## Schizosaccharomyces pombe syp1 (Cytoskeletal protein syp1)

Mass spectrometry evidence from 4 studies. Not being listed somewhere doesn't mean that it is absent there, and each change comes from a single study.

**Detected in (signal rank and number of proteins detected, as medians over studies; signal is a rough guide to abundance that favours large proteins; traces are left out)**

cultured cells	#1300 of 2400 (3 studies, 1000 to 1500)

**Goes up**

phosphate-free medium for 8 h vs before starvation [Schizosaccharomyces pombe whole-cell lysates]: 1.4-fold
phosphate-free medium for 12 h vs before starvation [Schizosaccharomyces pombe whole-cell lysates]: 1.5-fold
phosphate-free medium for 24 h vs before starvation [Schizosaccharomyces pombe whole-cell lysates]: 1.5-fold